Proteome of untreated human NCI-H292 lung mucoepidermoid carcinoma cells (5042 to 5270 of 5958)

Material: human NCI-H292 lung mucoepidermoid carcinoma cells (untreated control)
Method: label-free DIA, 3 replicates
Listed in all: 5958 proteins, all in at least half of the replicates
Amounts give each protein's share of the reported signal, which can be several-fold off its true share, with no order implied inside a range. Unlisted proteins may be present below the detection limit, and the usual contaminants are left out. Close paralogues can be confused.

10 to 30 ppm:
ATP-binding cassette sub-family D member 1 (ABCD1) [P33897]
Lysophosphatidylserine lipase ABHD12 (ABHD12) [Q8N2K0]
Adhesion G-protein coupled receptor G6 (ADGRG6) [Q86SQ4]
Arf-GAP with GTPase, ANK repeat and PH domain-containing protein 1 (AGAP1) [Q9UPQ3]
Protein argonaute-1 (AGO1) [Q9UL18]
Allograft inflammatory factor 1-like (AIF1L) [Q9BQI0]
Serine/threonine-protein phosphatase 6 regulatory ankyrin repeat subunit C (ANKRD52) [Q8NB46]
Amyloid-beta A4 precursor protein-binding family A member 3 (APBA3) [O96018]
Arginase-2, mitochondrial (ARG2) [P78540]
Rho GTPase-activating protein 23 (ARHGAP23) [Q9P227]
Rho GTPase-activating protein 29 (ARHGAP29) [Q52LW3]
Rho guanine nucleotide exchange factor 11 (ARHGEF11) [O15085]
Rho guanine nucleotide exchange factor 28 (ARHGEF28) [Q8N1W1]
AT-rich interactive domain-containing protein 4B (ARID4B) [Q4LE39]
ADP-ribosylation factor-like protein 2 (ARL2) [P36404]
Arrestin domain-containing protein 1 (ARRDC1) [Q8N5I2]
Activating signal cointegrator 1 complex subunit 2 (ASCC2) [Q9H1I8]
Renin receptor (ATP6AP2) [O75787]
Branched-chain alpha-ketoacid dehydrogenase kinase (BCKDK) [O14874]
Breakpoint cluster region protein (BCR) [P11274]
Breast cancer metastasis-suppressor 1-like protein (BRMS1L) [Q5PSV4]
BTB/POZ domain-containing protein 2 (BTBD2) [Q9BX70]
Ester hydrolase C11orf54 (C11orf54) [Q9H0W9]
Glycoprotein-N-acetylgalactosamine 3-beta-galactosyltransferase 1 (C1GALT1) [Q9NS00]
Cell adhesion molecule 4 (CADM4) [Q8NFZ8]
Calpain-7 (CAPN7) [Q9Y6W3]
Coiled-coil domain-containing protein 85C (CCDC85C) [A6NKD9]
Coiled-coil domain-containing protein 9B (CCDC9B) [Q6ZUT6]
Cyclin-D1-binding protein 1 (CCNDBP1) [O95273]
Cadherin-13 (CDH13) [P55290]
Mitochondrial tRNA methylthiotransferase CDK5RAP1 (CDK5RAP1) [Q96SZ6]
Cadherin EGF LAG seven-pass G-type receptor 2 (CELSR2) [Q9HCU4]
Centrosomal protein of 55 kDa (CEP55) [Q53EZ4]
Probable serine carboxypeptidase CPVL (CPVL) [Q9H3G5]
CREB-binding protein (CREBBP) [Q92793]
Protein disulfide isomerase CRELD1 (CRELD1) [Q96HD1]
CREB-regulated transcription coactivator 2 (CRTC2) [Q53ET0]
Casein kinase I isoform gamma-3 (CSNK1G3) [Q9Y6M4]
CTD small phosphatase-like protein 2 (CTDSPL2) [Q05D32]
Coxsackievirus and adenovirus receptor (CXADR) [P78310]
CYFIP-related Rac1 interactor A (CYRIA) [Q9H0Q0]
Dephospho-CoA kinase domain-containing protein (DCAKD) [Q8WVC6]
mRNA-decapping enzyme 1A (DCP1A) [Q9NPI6]
ATP-dependent DNA helicase DDX31 (DDX31) [Q9H8H2]
Probable ATP-dependent RNA helicase DHX35 (DHX35) [Q9H5Z1]
Disks large-associated protein 5 (DLGAP5) [Q15398]
Dedicator of cytokinesis protein 6 (DOCK6/DOCK7) [Q96HP0]
Dysbindin (DTNBP1) [Q96EV8]
tRNA-dihydrouridine(20) synthase [NAD(P)+]-like (DUS2) [Q9NX74]
EF-hand calcium-binding domain-containing protein 14 (EFCAB14) [O75071]
RNA polymerase II elongation factor ELL (ELL) [P55199]
Cytosolic endo-beta-N-acetylglucosaminidase (ENGASE) [Q8NFI3]
DNA excision repair protein ERCC-5 (ERCC5) [P28715]
Exocyst complex component 6 (EXOC6) [Q8TAG9]
Fatty acid desaturase 3 (FADS3) [Q9Y5Q0]
Fas apoptotic inhibitory molecule 1 (FAIM) [Q9NVQ4]
Protein FAM110C (FAM110C) [Q1W6H9]
Serine protease FAM111B (FAM111B) [Q6SJ93]
FERM, ARHGEF and pleckstrin domain-containing protein 1 (FARP1) [Q9Y4F1]
Phenylalanine--tRNA ligase, mitochondrial (FARS2) [O95363]
F-BAR and double SH3 domains protein 2 (FCHSD2) [O94868]
Acidic fibroblast growth factor intracellular-binding protein (FIBP) [O43427]
FAD synthase (FLAD1) [Q8NFF5]
Hepatocyte nuclear factor 3-alpha (FOXA1) [P55317]
Protein FRA10AC1 (FRA10AC1) [Q70Z53]
3-galactosyl-N-acetylglucosaminide 4-alpha-L-fucosyltransferase FUT3 (FUT3/FUT6/FUT5) [P21217]
Frizzled-6 (FZD6) [O60353]
Growth arrest-specific protein 6 (GAS6) [Q14393]
Guanine deaminase (GDA) [Q9Y2T3]
Ganglioside-induced differentiation-associated protein 2 (GDAP2) [Q9NXN4]
Flap endonuclease GEN homolog 1 (GEN1) [Q17RS7]
Guided entry of tail-anchored proteins factor 1 (GET1) [O00258]
ADP-ribosylation factor-binding protein GGA3 (GGA3) [Q9NZ52]
Geranylgeranyl pyrophosphate synthase (GGPS1) [O95749]
ARF GTPase-activating protein GIT2 (GIT2) [Q14161]
Glucocorticoid-induced transcript 1 protein (GLCCI1) [Q86VQ1]
G protein-coupled receptor kinase 6 (GRK6) [P43250]
Putative GTP-binding protein 6 (GTPBP6) [O43824]
Histone deacetylase 3 (HDAC3) [O15379]
3'-5' exoribonuclease HELZ2 (HELZ2) [Q9BYK8]
HIRA-interacting protein 3 (HIRIP3) [Q9BW71]
Helicase-like transcription factor (HLTF) [Q14527]
Hemicentin-1 (HMCN1) [Q96RW7]
Estradiol 17-beta-dehydrogenase 11 (HSD17B11) [Q8NBQ5]
Intraflagellar transport protein 27 homolog (IFT27) [Q9BW83]
Integrator complex subunit 10 (INTS10) [Q9NVR2]
Integrator complex subunit 6 (INTS6) [Q9UL03]
IQ motif and SEC7 domain-containing protein 2 (IQSEC2) [Q5JU85]
Integrin beta-6 (ITGB6) [P18564]
Probable JmjC domain-containing histone demethylation protein 2C (JMJD1C) [Q15652]
Junctophilin-2 (JPH2) [Q9BR39]
Transcription factor JunD (JUND) [P17535]
KN motif and ankyrin repeat domain-containing protein 1 (KANK1) [Q14678]
KN motif and ankyrin repeat domain-containing protein 4 (KANK4) [Q5T7N3]
Histone acetyltransferase KAT7 (KAT7) [O95251]
Katanin p60 ATPase-containing subunit A1 (KATNA1) [O75449]
Lysine-specific demethylase 5C (KDM5C) [P41229]
Kinesin-like protein KIFC1 (KIFC1) [Q9BW19]
DNA/RNA-binding protein KIN17 (KIN) [O60870]
Kinesin light chain 4 (KLC4) [Q9NSK0]
Krev interaction trapped protein 1 (KRIT1) [O00522]
Serine/threonine-protein kinase LATS2 (LATS2) [Q9NRM7]
G-protein coupled receptor-associated protein LMBRD2 (LMBRD2) [Q68DH5]
Ligand of Numb protein X 2 (LNX2) [Q8N448]
Phosphatidate phosphatase LPIN3 (LPIN3) [Q9BQK8]
Ligand-dependent nuclear receptor-interacting factor 1 (LRIF1) [Q5T3J3]
Low-density lipoprotein receptor-related protein 11 (LRP11) [Q86VZ4]
Volume-regulated anion channel subunit LRRC8D (LRRC8D) [Q7L1W4]
E3 ubiquitin-protein ligase LRSAM1 (LRSAM1) [Q6UWE0]
MAD2L1-binding protein (MAD2L1BP) [Q15013]
Beta-mannosidase (MANBA) [O00462]
Mitogen-activated protein kinase kinase kinase 11 (MAP3K11) [Q16584]
Mitogen-activated protein kinase kinase kinase 4 (MAP3K4) [Q9Y6R4]
Mitogen-activated protein kinase kinase kinase 7 (MAP3K7) [O43318]
E3 ubiquitin-protein ligase MARCHF6 (MARCHF6) [O60337]
Methyl-CpG-binding domain protein 1 (MBD1) [Q9UIS9]
Major facilitator superfamily domain-containing protein 3 (MFSD3) [Q96ES6]
[F-actin]-monooxygenase MICAL3 (MICAL3) [Q7RTP6]
Protein MMS22-like (MMS22L) [Q6ZRQ5]
MAGUK p55 subfamily member 2 (MPP2) [Q14168]
Large ribosomal subunit protein bL33m (MRPL33) [O75394]
Mitochondrial ribosome-associated GTPase 1 (MTG1) [Q9BT17]
Phosphatidylinositol-3,5-bisphosphate 3-phosphatase MTMR14 (MTMR14) [Q8NCE2]
c-Myc-binding protein (MYCBP) [Q99417]
Arylamine N-acetyltransferase 1 (NAT1) [P18440]
Neurofascin (NFASC) [O94856]
Transcriptional repressor NF-X1 (NFX1) [Q12986]
Ninein-like protein (NINL) [Q9Y2I6]
E3 SUMO-protein ligase NSE2 (NSMCE2) [Q96MF7]
Non-structural maintenance of chromosomes element 4 homolog A (NSMCE4A) [Q9NXX6]
Oxysterol-binding protein-related protein 10 (OSBPL10) [Q9BXB5]
Membrane progestin receptor alpha (PAQR7) [Q86WK9]
Probable proline--tRNA ligase, mitochondrial (PARS2) [Q7L3T8]
Programmed cell death protein 2 (PDCD2) [Q16342]
Prefoldin subunit 4 (PFDN4) [Q9NQP4]
Glucose 1,6-bisphosphate synthase (PGM2L1) [Q6PCE3]
Pyroglutamyl-peptidase 1 (PGPEP1) [Q9NXJ5]
Polyhomeotic-like protein 2 (PHC2) [Q8IXK0]
Phosphatidylinositol 4-kinase alpha (PI4KA) [P42356]
Phosphatidylinositol 4-kinase beta (PI4KB) [Q9UBF8]
PRKCA-binding protein (PICK1) [Q9NRD5]
Piezo-type mechanosensitive ion channel component 1 (PIEZO1) [Q92508]
GPI ethanolamine phosphate transferase 3, catalytic subunit (PIGO) [Q8TEQ8]
PIH1 domain-containing protein 1 (PIH1D1) [Q9NWS0]
Phosphatidylinositol 3-kinase regulatory subunit alpha (PIK3R1) [P27986]
Cytosolic phospholipase A2 (PLA2G4A) [P47712]
Pleckstrin homology domain-containing family A member 7 (PLEKHA7) [Q6IQ23]
Phospholipid phosphatase 2 (PLPP2) [O43688]
Protein O-linked-mannose beta-1,4-N-acetylglucosaminyltransferase 2 (POMGNT2) [Q8NAT1]
RING-type E3 ubiquitin-protein ligase PPIL2 (PPIL2) [Q13356]
Protein phosphatase 1 regulatory subunit 12C (PPP1R12C) [Q9BZL4]
Protein phosphatase inhibitor 2 (PPP1R2) [P41236]
PRKR-interacting protein 1 (PRKRIP1) [Q9H875]
Pre-mRNA-processing factor 39 (PRPF39) [Q86UA1]
Exopolyphosphatase PRUNE1 (PRUNE1) [Q86TP1]
Pentatricopeptide repeat-containing protein 1, mitochondrial (PTCD1) [O75127]
Tyrosine-protein phosphatase non-receptor type 14 (PTPN14) [Q15678]
Receptor-type tyrosine-protein phosphatase S (PTPRS) [Q13332]
Putative peptidyl-tRNA hydrolase PTRHD1 (PTRHD1) [Q6GMV3]
Ras-related protein Rab-31 (RAB31) [Q13636]
Ras-related protein Rap-2c (RAP2C) [Q9Y3L5]
Ras association domain-containing protein 5 (RASSF5) [Q8WWW0]
RNA-binding protein 28 (RBM28) [Q9NW13]
RNA-binding protein 34 (RBM34) [P42696]
Receptor expression-enhancing protein 4 (REEP4) [Q9H6H4]
Receptor-interacting serine/threonine-protein kinase 2 (RIPK2) [O43353]
Ribonuclease T2 (RNASET2) [O00584]
Ras-responsive element-binding protein 1 (RREB1) [Q92766]
Lysine-specific demethylase 9 (RSBN1) [Q5VWQ0]
Retinoic acid receptor RXR-beta (RXRB) [P28702]
SAC3 domain-containing protein 1 (SAC3D1) [A6NKF1]
Myotubularin-related protein 5 (SBF1) [O95248]
Selenoprotein F (SELENOF) [O60613]
SH2 domain-containing protein 4A (SH2D4A) [Q9H788]
Signal-induced proliferation-associated 1-like protein 1 (SIPA1L1) [O43166]
Signal-induced proliferation-associated 1-like protein 3 (SIPA1L3) [O60292]
Solute carrier family 12 member 2 (SLC12A2) [P55011]
Long-chain fatty acid transport protein 3 (SLC27A3) [Q5K4L6]
Solute carrier family 35 member F2 (SLC35F2) [Q8IXU6]
Sodium- and chloride-dependent neutral and basic amino acid transporter B(0+) (SLC6A14) [Q9UN76]
Nonsense-mediated mRNA decay factor SMG5 (SMG5) [Q9UPR3]
Nonsense-mediated mRNA decay factor SMG8 (SMG8) [Q8ND04]
SNARE-associated protein Snapin (SNAPIN) [O95295]
Snurportin-1 (SNUPN) [O95149]
Protein SPT2 homolog (SPTY2D1) [Q68D10]
Serine/threonine-protein kinase 32C (STK32C) [Q86UX6]
Synaptojanin-1 (SYNJ1) [O43426]
SUZ RNA-binding domain-containing (SZRD1) [Q7Z422]
Transcription initiation factor TFIID subunit 4 (TAF4) [O00268]
Transcription initiation factor TFIID subunit 9B (TAF9B) [Q9HBM6]
Phosphatidate cytidylyltransferase, mitochondrial (TAMM41) [Q96BW9]
tRNA (guanosine(18)-2'-O)-methyltransferase TARBP1 (TARBP1) [Q13395]
TATA box-binding protein-like 1 (TBPL1) [P62380]
Poly(A) RNA polymerase GLD2 (TENT2) [Q6PIY7]
Mitochondrial import inner membrane translocase subunit Tim9 (TIMM9) [Q9Y5J7]
Transmembrane protein 128 (TMEM128) [Q5BJH2]
E3 ubiquitin-protein ligase TM129 (TMEM129) [A0AVI4]
Transmembrane protein 40 (TMEM40) [Q8WWA1]
Transmembrane protein 9B (TMEM9B) [Q9NQ34]
TNFAIP3-interacting protein 1 (TNIP1) [Q15025]
EKC/KEOPS complex subunit TP53RK (TP53RK) [Q96S44]
Trafficking protein particle complex subunit 10 (TRAPPC10) [P48553]
E3 ubiquitin-protein ligase TRIM4 (TRIM4) [Q9C037]
Tuberin (TSC2) [P49815]
U5 small nuclear ribonucleoprotein TSSC4 (TSSC4) [Q9Y5U2]
Tetratricopeptide repeat protein 39C (TTC39C) [Q8N584]
NEDD8-conjugating enzyme UBE2F (UBE2F) [Q969M7]
Uridine-cytidine kinase-like 1 (UCKL1) [Q9NWZ5]
Ubiquitin carboxyl-terminal hydrolase 36 (USP36) [Q9P275]
Ubiquitin carboxyl-terminal hydrolase 40 (USP40) [Q9NVE5]
UV radiation resistance-associated gene protein (UVRAG) [Q9P2Y5]
Vesicle-associated membrane protein 4 (VAMP4) [O75379]
Vacuolar protein sorting-associated protein 72 homolog (VPS72) [Q15906]
Vesicle transport through interaction with t-SNAREs homolog 1A (VTI1A) [Q96AJ9]
Actin-binding protein WASF1 (WASF1) [Q92558]
WD repeat-containing protein 37 (WDR37) [Q9Y2I8]
WD repeat domain phosphoinositide-interacting protein 4 (WDR45) [Q9Y484]
WD repeat-containing protein 81 (WDR81) [Q562E7]
WD repeat-containing protein 89 (WDR89) [Q96FK6]
Protein YIPF4 (YIPF4) [Q9BSR8]
Zinc finger CCCH domain-containing protein 7B (ZC3H7B) [Q9UGR2]
Zinc finger C3H1 domain-containing protein (ZFC3H1) [O60293]
Zinc fingers and homeoboxes protein 3 (ZHX3) [Q9H4I2]
Zinc finger protein 280C (ZNF280C) [Q8ND82]
Zinc finger protein 316 (ZNF316) [A6NFI3]
Zinc finger protein 592 (ZNF592) [Q92610]
Zinc finger protein 593 (ZNF593) [O00488]
Zinc finger protein 609 (ZNF609) [O15014]

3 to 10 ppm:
Inner centromere protein (INCENP) [Q9NQS7]